HNRNPH2, Heterogeneous nuclear ribonucleoprotein H2, Chlorocebus sabaeus [A0A0D9SAP7]

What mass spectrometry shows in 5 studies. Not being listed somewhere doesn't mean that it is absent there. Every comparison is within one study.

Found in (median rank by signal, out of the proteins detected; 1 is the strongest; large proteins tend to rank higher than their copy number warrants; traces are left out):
Vero E6 cells — #580 of 5100 (2 studies, 74 to 1100)
Vero E6 cells (Chlorocebus sabaeus with Severe acute respiratory syndrome coronavirus 2) — #880 of 4300 (4 studies, 64 to 1100)
COS-7 cells — #2000 of 7900 (1 study)